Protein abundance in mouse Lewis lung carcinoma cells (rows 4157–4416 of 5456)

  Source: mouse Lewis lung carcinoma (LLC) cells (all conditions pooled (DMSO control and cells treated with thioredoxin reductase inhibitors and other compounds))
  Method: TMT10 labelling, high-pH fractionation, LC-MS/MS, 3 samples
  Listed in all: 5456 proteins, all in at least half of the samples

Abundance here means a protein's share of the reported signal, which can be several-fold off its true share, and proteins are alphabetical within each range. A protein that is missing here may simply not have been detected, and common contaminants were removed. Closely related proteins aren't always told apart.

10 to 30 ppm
Tyrosine-protein kinase ABL2 (Abl2); Acetyl-CoA carboxylase 2 (Acacb); Arf-GAP with GTPase, ANK repeat and PH domain-containing protein 3 (Agap3); 1-acyl-sn-glycerol-3-phosphate acyltransferase alpha (Agpat1); Activator of 90 kDa heat shock protein ATPase homolog 2 (Ahsa2); A-kinase anchor protein 8-like (Akap8l); AMP deaminase 3 (Ampd3); Serine/threonine-protein phosphatase 6 regulatory ankyrin repeat subunit C (Ankrd52); Arkadia (RNF111) N-terminal like PKA signaling regulator 2N (Ark2n); ADP-ribosylation factor-like protein 6-interacting protein 6 (Arl6ip6); Histone chaperone ASF1A (Asf1a); Cyclic AMP-dependent transcription factor ATF-7 (Atf7); Serine-protein kinase ATM (Atm); Serine/threonine-protein kinase ATR (Atr).
Bcl2-associated agonist of cell death (Bad); Bcl-2 homologous antagonist/killer (Bak1); Branched-chain alpha-ketoacid dehydrogenase kinase (Bckdk); B-cell lymphoma/leukemia 10 (Bcl10); B-cell CLL/lymphoma 9 protein (Bcl9); Integrator complex assembly factor BRAT1 (Brat1); Bone marrow stromal antigen 2 (Bst2); BUD13 homolog (Bud13); Caveolin-2 (Cav2); Girdin (Ccdc88a); Cyclin-Y (Ccny); Cell division cycle protein 20 homolog (Cdc20); Sororin (Cdca5); Cyclin-dependent kinase 13 (Cdk13).
Cyclin-dependent kinase 17 (Cdk17); Cyclin-dependent kinase inhibitor 1 (Cdkn1a); Centrosomal protein of 131 kDa (Cep131); Small ribosomal subunit protein mS37 (Chchd1); Corepressor interacting with RBPJ 1 (Cir1); Clusterin (Clu); COX assembly mitochondrial protein homolog (Cmc1); CB1 cannabinoid receptor-interacting protein 1 (Cnrip1); Conserved oligomeric Golgi complex subunit 8 (Cog8); COMM domain-containing protein 2 (Commd2); COMM domain-containing protein 8 (Commd8); Cyclic AMP-responsive element-binding protein 5 (Creb5); Rootletin (Crocc); Cysteine sulfinic acid decarboxylase (Csad).
CTD small phosphatase-like protein 2 (Ctdspl2); Cytoplasmic tRNA 2-thiolation protein 1 (Ctu1); Drebrin (Dbn1); Dynactin subunit 5 (Dctn5); DDRGK domain-containing protein 1 (Ddrgk1); Probable ATP-dependent RNA helicase DDX28 (Ddx28); ATP-dependent RNA helicase DDX55 (Ddx55); Sphingolipid delta(4)-desaturase DES1 (Degs1); Putative ATP-dependent RNA helicase DHX57 (Dhx57); Disks large homolog 3 (Dlg3); Mitochondrial import inner membrane translocase subunit TIM14 (Dnajc19); Dedicator of cytokinesis protein 10 (Dock10); Dipeptidyl peptidase 8 (Dpp8); Desmoplakin (Dsp).
Dual specificity protein phosphatase 12 (Dusp12); Dual specificity tyrosine-phosphorylation-regulated kinase 1A (Dyrk1a); Enoyl-CoA hydratase domain-containing protein 2, mitochondrial (Echdc2); EF-hand calcium binding domain 14 (Efcab14); RNA polymerase II elongation factor ELL (Ell); Very long chain fatty acid elongase 1 (Elovl1); Histone-lysine N-methyltransferase EZH2 (Ezh2); RNA 2'-O-methyltransferase FBLL1 (Fbll1); F-box only protein 22 (Fbxo22); IgG receptor FcRn large subunit p51 (Fcgrt); Forkhead box protein K2 (Foxk2); FRY like transcription coactivator (Fryl); Frataxin, mitochondrial (Fxn); Guanidinoacetate N-methyltransferase (Gamt).
Lysophospholipase D GDPD1 (Gdpd1); PDZ domain-containing protein GIPC1 (Gipc1); GIT ArfGAP 2 (Git2); Predicted gene, 56451 (Gm56451); Guanine nucleotide-binding protein G(q) subunit alpha (Gnaq); Guanine nucleotide-binding protein subunit beta-4 (Gnb4); Guanine nucleotide-binding protein G(I)/G(S)/G(O) subunit gamma-2 (Gng2); Golgin subfamily A member 7 (Golga7); Golgi integral membrane protein 4 (Golim4); Protein GOLM2 (Golm2); G-protein-signaling modulator 1 (Gpsm1); Glycogen synthase kinase-3 alpha (Gsk3a); General transcription factor IIH subunit 3 (Gtf2h3); General transcription factor IIH subunit 4 (Gtf2h4).
Histone H2B type 3-B (H2bc26); Hepatoma-derived growth factor-related protein 3 (Hdgfl3); Protein HIRA (Hira); Non-histone chromosomal protein HMG-14 (Hmgn1); Checkpoint protein HUS1 (Hus1); Inhibitor of Bruton tyrosine kinase (Ibtk); Integrator complex subunit 10 (Ints10); Iron-sulfur cluster assembly 1 homolog, mitochondrial (Isca1); Isochorismatase domain-containing protein 2A (Isoc2a); Integrin beta-7 (Itgb7); Junction-mediating and -regulatory protein (Jmy); Transcription factor JunB (Junb); Lysine-specific demethylase 4A (Kdm4a); KH homology domain-containing protein 4 (Khdc4).
Kinesin-like protein KIFC1 (Kifc1); GTPase KRas (Kras); EKC/KEOPS complex subunit Lage3 (Lage3); Ragulator complex protein LAMTOR1 (Lamtor1); Lysophosphatidylcholine acyltransferase 1 (Lpcat1); Volume-regulated anion channel subunit LRRC8A (Lrrc8a); Leucine-rich repeat and WD repeat-containing protein 1 (LRWD1); Protein LSM14 homolog B (Lsm14b); Melanoma-associated antigen D1 (Maged2); Endoplasmic reticulum mannosyl-oligosaccharide 1,2-alpha-mannosidase (Man1b1); Mitogen-activated protein kinase kinase kinase 2 (Map3k2); MAP kinase-activated protein kinase 5 (Mapkapk5); Serine/threonine-protein kinase MARK2 (Mark2); Germinal-center associated nuclear protein (Mcm3ap).
Mediator of RNA polymerase II transcription subunit 27 (Med27); Alpha-1,3-mannosyl-glycoprotein 2-beta-N-acetylglucosaminyltransferase (Mgat1); Misshapen-like kinase 1 (Mink1); Multiple inositol polyphosphate phosphatase 1 (Minpp1); Multiple myeloma tumor-associated protein 2 homolog (Mmtag2); Large ribosomal subunit protein bL32m (Mrpl32); Large ribosomal subunit protein mL48 (Mrpl48); Microtubule cross-linking factor 2 (Mtcl2); Cytochrome c oxidase subunit 1 (Mtco1); Mitochondrial ribosome-associated GTPase 1 (Mtg1); Bifunctional methylenetetrahydrofolate dehydrogenase/cyclohydrolase 2, mitochondrial (Mthfd2l); c-Myc-binding protein (Mycbp); Unconventional myosin-XIX (Myo19); Myocardial zonula adherens protein (Myzap).
SOSS complex subunit B1 (Nabp2); Asparaginyl-tRNA synthetase (Nars2); Nibrin (Nbn); Arginine-hydroxylase NDUFAF5, mitochondrial (Ndufaf5); Neurofilament light polypeptide (Nefl); Nuclear factor 1 A-type (Nfia); Na(+)/H(+) exchange regulatory cofactor NHE-RF2 (Nherf2); Nuclear receptor 2C2-associated protein (Nr2c2ap); Nuclear receptor-binding factor 2 (Nrbf2); Tip-associated protein (Nxf3); Optic atrophy 3 protein homolog (Opa3); Serine/threonine-protein kinase PAK 1 (Pak1); Serine/threonine-protein kinase PAK 3 (Pak3); Protein-L-isoaspartate O-methyltransferase domain-containing protein 2 (Pcmtd2).
Prenylcysteine oxidase 1-like (Pcyox1l); All trans-polyprenyl-diphosphate synthase PDSS2 (Pdss2); Peroxisomal biogenesis factor 3 (Pex3); Lysine-specific demethylase PHF2 (Phf2); Phosphorylase b kinase regulatory subunit beta (Phkb); E3 SUMO-protein ligase PIAS1 (Pias1); Phosphatidylinositol 4-phosphate 3-kinase C2 domain-containing subunit alpha (Pik3c2a); Type 2 phosphatidylinositol 4,5-bisphosphate 4-phosphatase (Pip4p2); Phosphatidylserine decarboxylase proenzyme, mitochondrial (Pisd); Platelet-activating factor acetylhydrolase (Pla2g7); Pleckstrin homology domain containing, family A member 5 (Plekha5); Serine/threonine-protein kinase PLK1 (Plk1); Proteolipid protein 2 (Plp2); DNA polymerase epsilon catalytic subunit A (Pole).
DNA polymerase epsilon subunit 2 (Pole2); DNA-directed RNA polymerase III subunit RPC3 (Polr3c); DNA-directed RNA polymerase III subunit RPC4 (Polr3d); Periphilin-1 (Pphln1); RING-type E3 ubiquitin-protein ligase PPIL2 (Ppil2); Protoporphyrinogen oxidase (Ppox); Protein phosphatase 1 regulatory subunit 14B (Ppp1r14b); Protein phosphatase inhibitor 2 (Ppp1r2); Neurabin-2 (Ppp1r9b); Proline-rich protein 11 (Prr11); Splicing factor C9orf78 homolog (Q3TQI7); UPF0235 protein C15orf40 homolog (Q9CRC3); R3H and coiled-coil domain-containing protein 1 (R3hcc1); Ras-related protein Rab-22A (Rab22a).
Ras-related protein Rab-24 (Rab24); Prenylated Rab acceptor protein 1 (Rabac1); Geranylgeranyl transferase type-2 subunit beta (Rabggtb); Rap1 GTPase-activating protein (Rap1gap); RanBP-type and C3HC4-type zinc finger-containing protein 1 (Rbck1); RNA-binding protein 12B-B (Rbm12b2); RNA-binding protein 38 (Rbm38/Rbm24); RNA-binding protein 45 (Rbm45); RNA-binding motif protein, X chromosome (Rbmx); Rabenosyn-5 (Rbsn); Reticulophagy regulator 3 (Retreg3); Rho family-interacting cell polarization regulator 1 (Ripor1); Ring finger protein 113A2 (Rnf113a2); Ribosomal protein S6 kinase beta-2 (Rps6kb2).
Pseudouridylate synthase RPUSD2 (Rpusd2); Ribonucleoside-diphosphate reductase subunit M2 (Rrm2); Runt-related transcription factor 1 (Runx1); Stearoyl-CoA desaturase 2 (Scd2/Scd3); 45 kDa calcium-binding protein (Sdf4); Protein transport protein Sec61 subunit alpha isoform 2 (Sec61a2); Sentrin-specific protease 1 (Senp1); Sentrin-specific protease 8 (Senp8); Serine hydrolase-like protein (Serhl); R86 (Serpinb9b); Pigment epithelium-derived factor (Serpinf1); Histone-lysine N-methyltransferase SETD1A (Setd1a); SAGA-associated factor 29 (Sgf29); Paired amphipathic helix protein Sin3b (Sin3b).
Histone RNA hairpin-binding protein (Slbp); Solute carrier family 12 member 9 (Slc12a9); Peroxisomal membrane protein PMP34 (Slc25a17); Mitochondrial nicotinamide adenine dinucleotide transporter SLC25A51 (Slc25a51); Long-chain fatty acid transport protein 1 (Slc27a1); Sodium/hydrogen exchanger 1 (Slc9a1); Mothers against decapentaplegic homolog 5 (Smad5); Synaptosomal-associated protein 29 (Snap29); SNARE-associated protein Snapin (Snapin); Sorting nexin-7 (Snx7); Osteopontin (Spp1); Signal peptide peptidase-like 2A (Sppl2a); Snf2-related CREBBP activator protein (Srcap); Sulfiredoxin-1 (Srxn1).
Protein SSXT (Ss18); Syntaxin-16 (Stx16); Syntaxin-binding protein 2 (Stxbp2); Surfeit locus protein 1 (Surf1); Transcription initiation factor TFIID subunit 1 (Taf1); Transcription initiation factor TFIID subunit 10 (Taf10); Transmembrane anterior posterior transformation protein 1 (Tapt1); Protein TASOR (Tasor); F-box-like/WD repeat-containing protein TBL1XR1 (Tbl1xr1); Tudor domain-containing protein 3 (Tdrd3); Telomeric repeat-binding factor 2-interacting protein 1 (Terf2ip); Alpha-globin transcription factor CP2 (Tfcp2); Tissue factor pathway inhibitor (Tfpi); Thrombospondin-2 (Thbs2).
THO complex subunit 7 homolog (Thoc7); Rho guanine nucleotide exchange factor TIAM1 (Tiam1); Fructose-2,6-bisphosphatase TIGAR (Tigar); Mitochondrial import inner membrane translocase subunit Tim17-B (Timm17b); Metalloproteinase inhibitor 2 (Timp2); Transmembrane protein 19 (Tmem19); Transmembrane protein 205 (Tmem205); Cell cycle control protein 50A (Tmem30a); Mechanosensitive cation channel TMEM63A (Tmem63a); Tensin-2 (Tns2); Mitochondrial import receptor subunit TOM20 homolog (Tomm20); TraB domain-containing protein (Trabd); Translocating chain-associated membrane protein 1 (Tram1); Trafficking protein particle complex subunit 13 (Trappc13).
Trafficking protein particle complex subunit 2 (Trappc2); tRNA (guanine(26)-N(2))-dimethyltransferase (Trmt1); tRNA methyltransferase 10 homolog A (Trmt10a); Tuberin (Tsc2); Thiosulfate sulfurtransferase (Tst); Tetratricopeptide repeat protein 39C (Ttc39c); Tetratricopeptide repeat protein 9C (Ttc9c); Twinkle mtDNA helicase (Twnk); Ubiquitin-like protein 3 (Ubl3); Ubinuclein-2 (Ubn2); Upstream-binding protein 1 (Ubp1); UDP-glucuronosyltransferase 1A7 (Ugt1a7/Ugt1a9/Ugt1a2); BRCA1-A complex subunit RAP80 (Uimc1); Vesicle-associated membrane protein 3 (Vamp3).
Vacuolar protein sorting-associated protein 45 (Vps45); Protein YIPF3 (Yipf3); Protein YIPF5 (Yipf5); Threonylcarbamoyl-AMP synthase (Yrdc); Zinc finger CCCH domain-containing protein 6 (Zc3h6); Zinc finger CCHC domain-containing protein 9 (Zcchc9); Zinc finger protein 277 (Znf277); Zinc finger protein 609 (Znf609).